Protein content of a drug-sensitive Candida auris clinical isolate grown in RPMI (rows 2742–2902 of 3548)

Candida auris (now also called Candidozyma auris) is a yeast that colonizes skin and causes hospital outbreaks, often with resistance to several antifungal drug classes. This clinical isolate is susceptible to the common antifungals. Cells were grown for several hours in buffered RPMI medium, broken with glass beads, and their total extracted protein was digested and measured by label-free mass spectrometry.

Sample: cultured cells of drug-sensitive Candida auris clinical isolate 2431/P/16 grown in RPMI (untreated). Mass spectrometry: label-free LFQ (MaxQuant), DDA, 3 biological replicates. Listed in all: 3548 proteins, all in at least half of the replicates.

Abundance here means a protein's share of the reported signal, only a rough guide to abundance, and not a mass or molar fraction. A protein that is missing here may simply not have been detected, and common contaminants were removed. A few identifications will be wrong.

Gene,Protein name,Abundance (ppm),Seen in
B9J08_000889,Hikeshi-like domain-containing protein,20,2/3
B9J08_003876,Uncharacterized protein,20,3/3
B9J08_003255,Uncharacterized protein,20,3/3
B9J08_000985,Uncharacterized protein,20,3/3
B9J08_002572,Gfd2/YDR514C-like C-terminal domain-containing protein,20,3/3
B9J08_004321,Uncharacterized protein,20,3/3
B9J08_000171,Serine/threonine-protein kinase BUR1,20,3/3
B9J08_004320,rRNA-processing protein EFG1,20,3/3
B9J08_004588,GTP-binding protein,20,3/3
B9J08_001400,Transcription initiation factor IIF subunit alpha,20,3/3
B9J08_003356,Protein kinase domain-containing protein,20,3/3
B9J08_004205,Endo/exonuclease/phosphatase domain-containing protein,20,3/3
B9J08_004848,ULP_PROTEASE domain-containing protein,20,3/3
B9J08_001706,SUI1 domain-containing protein,20,3/3
B9J08_001608,EXS domain-containing protein,20,3/3
B9J08_002449,GTP cyclohydrolase-2,20,3/3
B9J08_003297,Uncharacterized protein,20,3/3
B9J08_002845,DNA ligase,20,3/3
B9J08_000117,Uncharacterized protein,20,3/3
B9J08_003606,Mid2 domain-containing protein,19,3/3
B9J08_005359,Uncharacterized protein,19,3/3
B9J08_002891,Zn(2)-C6 fungal-type domain-containing protein,19,3/3
B9J08_000429,Uncharacterized protein,19,3/3
B9J08_005370,YL1_C domain-containing protein,19,3/3
B9J08_004986,Uncharacterized protein,19,3/3
B9J08_001094,Casein kinase II subunit beta,19,3/3
B9J08_003984,Uncharacterized protein,19,3/3
B9J08_000762,Uncharacterized protein,19,3/3
B9J08_000864,Mitochondrial thiamine pyrophosphate carrier 1,19,3/3
B9J08_003188,Uncharacterized protein,19,3/3
B9J08_000394,DNA replication complex GINS protein PSF3,19,3/3
B9J08_004306,B30.2/SPRY domain-containing protein,19,3/3
B9J08_005341,Cnd3 domain-containing protein,19,3/3
B9J08_005179,Abhydro_lipase domain-containing protein,19,3/3
B9J08_001474,DNA primase,19,3/3
B9J08_000290,Non-specific serine/threonine protein kinase,19,3/3
B9J08_004187,Uncharacterized protein,19,3/3
B9J08_002082,Uncharacterized protein,19,3/3
B9J08_002539,DNA polymerase delta subunit 3,19,3/3
B9J08_003892,AAA domain-containing protein,19,3/3
B9J08_001108,DNA repair protein RAD51 homolog,19,3/3
B9J08_000544,SET domain-containing protein,19,3/3
B9J08_003129,Uncharacterized protein,19,3/3
B9J08_005210,"Acetylornithine aminotransferase, mitochondrial",19,3/3
B9J08_005569,AB hydrolase-1 domain-containing protein,19,3/3
B9J08_002589,Vacuolar protein sorting-associated protein 29,19,3/3
B9J08_005284,Ribosomal RNA-processing protein 14/surfeit locus protein 6 C-terminal domain-containing protein,19,3/3
B9J08_004670,TEL2-interacting protein 1,19,3/3
B9J08_005543,Uncharacterized protein,19,3/3
B9J08_003594,USP domain-containing protein,19,3/3
B9J08_000912,Golgi apyrase,19,3/3
CIA1,Probable cytosolic iron-sulfur protein assembly protein 1,19,3/3
B9J08_002202,Phosphate transporter,19,3/3
B9J08_001236,ATP-dependent DNA helicase II subunit 1,19,3/3
B9J08_004576,PLU-1-like protein,19,3/3
B9J08_002668,Cytochrome P450,19,3/3
B9J08_001576,Phospholipase D,19,3/3
B9J08_004056,Uncharacterized protein,19,3/3
B9J08_004822,BZIP domain-containing protein,19,3/3
B9J08_004851,MI domain-containing protein,19,3/3
B9J08_001114,ATPase expression protein 1,19,3/3
B9J08_000424,Holocytochrome c-type synthase,19,3/3
B9J08_000335,Small GTP-binding protein,19,3/3
B9J08_000047,Uncharacterized protein,19,3/3
B9J08_001836,Pre-rRNA-processing protein,19,3/3
B9J08_003247,RIC1 domain-containing protein,18,3/3
B9J08_003495,Protein-serine/threonine phosphatase,18,3/3
B9J08_002839,Uncharacterized protein,18,3/3
B9J08_002980,ATPase synthesis protein 25,18,3/3
B9J08_004339,SH3 domain-containing protein,18,3/3
B9J08_001632,RRM domain-containing protein,18,3/3
B9J08_002423,Sin3 binding protein,18,3/3
B9J08_000225,SGF29 C-terminal domain-containing protein,18,3/3
B9J08_002294,Pre-mRNA-splicing factor CWC2,18,3/3
B9J08_002865,Rav1p_C domain-containing protein,18,2/3
B9J08_002654,Uncharacterized protein,18,2/3
B9J08_000089,Uncharacterized protein,18,3/3
B9J08_004207,Uncharacterized protein,18,3/3
B9J08_002956,Peptide N-acetyl-beta-D-glucosaminyl asparaginase amidase A N-terminal domain-containing protein,18,3/3
B9J08_000202,Diphthamide synthase,18,3/3
B9J08_001455,PI3K/PI4K domain-containing protein,18,3/3
B9J08_003220,Tubulin gamma chain,18,3/3
B9J08_004826,Nucleolar complex protein 14,18,3/3
B9J08_001748,Uncharacterized protein,18,3/3
B9J08_000123,Vac14_Fig4_bd domain-containing protein,18,3/3
B9J08_004117,Low temperature viability protein,18,3/3
B9J08_004467,Aldo_ket_red domain-containing protein,18,3/3
B9J08_003434,Uncharacterized protein,18,3/3
B9J08_004794,TUG-UBL1 domain-containing protein,18,3/3
B9J08_003921,Major facilitator superfamily (MFS) profile domain-containing protein,18,2/3
B9J08_004025,Transcription initiation factor IIE subunit beta,18,3/3
B9J08_004836,JmjC domain-containing protein,18,3/3
B9J08_000622,Octanoyltransferase,18,3/3
B9J08_003877,C2H2-type domain-containing protein,18,3/3
TRM7,Putative tRNA (cytidine(32)/guanosine(34)-2-O)-methyltransferase,17,3/3
B9J08_003775,GPN-loop GTPase 3,17,3/3
B9J08_004692,Uncharacterized protein,17,3/3
B9J08_003719,Mitochondrial carrier protein RIM2,17,3/3
B9J08_001140,TBP-associated factor 4,17,3/3
B9J08_001960,DNA polymerase,17,3/3
B9J08_003814,Histone acetyltransferase ESA1,17,3/3
B9J08_002599,Uncharacterized protein,17,3/3
B9J08_003663,Uncharacterized protein,17,3/3
B9J08_003157,GPI-anchor transamidase,17,3/3
B9J08_001217,DHHA2 domain-containing protein,17,3/3
B9J08_001773,TAFII55_N domain-containing protein,17,3/3
B9J08_002554,Nudix hydrolase domain-containing protein,17,3/3
B9J08_000999,TRAM domain-containing protein,17,3/3
B9J08_000235,Target of rapamycin complex subunit LST8,17,3/3
B9J08_003073,Uncharacterized protein,17,3/3
B9J08_002896,Protein kinase domain-containing protein,17,3/3
B9J08_002125,Uncharacterized protein,17,3/3
B9J08_004985,Protein BNI4,17,3/3
B9J08_002878,Phenazine biosynthesis protein PhzF family,17,3/3
TRM8,tRNA (guanine-N(7)-)-methyltransferase,17,3/3
B9J08_002673,E3 ubiquitin-protein ligase listerin,17,3/3
B9J08_000011,Autophagy-related protein 11,17,3/3
B9J08_000758,AB hydrolase-1 domain-containing protein,17,3/3
B9J08_000378,Myb-like domain-containing protein,17,3/3
B9J08_005391,Mitochondrial DNA polymerase catalytic subunit,17,2/3
B9J08_002860,Uncharacterized protein,17,3/3
B9J08_002914,FAD synthase,17,3/3
B9J08_004693,CAF1B/HIR1 beta-propeller domain-containing protein,17,3/3
B9J08_002313,E3 ubiquitin-protein ligase PEP5,17,3/3
B9J08_005074,Chromatin modification-related protein EAF3,17,3/3
B9J08_002796,Uncharacterized protein,17,3/3
B9J08_000194,Branchpoint-bridging protein,17,3/3
B9J08_002164,Aminotran_1_2 domain-containing protein,17,3/3
B9J08_004865,Uncharacterized protein,17,3/3
B9J08_003683,Peroxin-20,17,3/3
B9J08_000844,Uncharacterized protein,17,3/3
B9J08_004695,CDP-diacylglycerol synthase,16,3/3
B9J08_003498,J domain-containing protein,16,3/3
B9J08_000421,JmjC domain-containing protein,16,3/3
B9J08_003135,Ribosomal protein L1,16,3/3
B9J08_005281,Peptidylprolyl isomerase,16,3/3
B9J08_001080,Uncharacterized protein,16,3/3
B9J08_004259,Endonuclease/exonuclease/phosphatase domain-containing protein,16,3/3
B9J08_000899,Mitochondrial fission 1 protein,16,2/3
B9J08_004964,Skg3/CAF120-like PH-like domain-containing protein,16,3/3
B9J08_003536,Component of oligomeric Golgi complex 8,16,3/3
B9J08_003503,RRM domain-containing protein,16,3/3
B9J08_004251,Elongator complex protein 5,16,3/3
PAC1,Nuclear distribution protein PAC1,16,3/3
B9J08_003946,ubiquitinyl hydrolase 1,16,3/3
B9J08_002209,ATP-dependent RNA helicase DBP4,16,3/3
B9J08_001248,Uncharacterized protein,16,3/3
B9J08_000508,Protein kinase domain-containing protein,16,3/3
B9J08_003117,Pre-mRNA-splicing factor CWC25,16,3/3
B9J08_004368,Rgp1-domain-containing protein,16,3/3
B9J08_002065,Major facilitator superfamily (MFS) profile domain-containing protein,16,3/3
B9J08_001359,UEV domain-containing protein,16,3/3
B9J08_005073,non-specific serine/threonine protein kinase,16,3/3
B9J08_003042,Uncharacterized protein,16,3/3
B9J08_002861,Pre-mRNA-splicing factor RSE1,16,3/3
B9J08_000121,Uncharacterized protein,16,3/3
B9J08_000131,Uncharacterized protein,16,3/3
B9J08_005133,Histone acetyltransferase GCN5,16,3/3
MDM10,Mitochondrial distribution and morphology protein 10,16,3/3
B9J08_001941,18S rRNA factor 2,16,3/3
B9J08_003879,Chitin synthase,16,3/3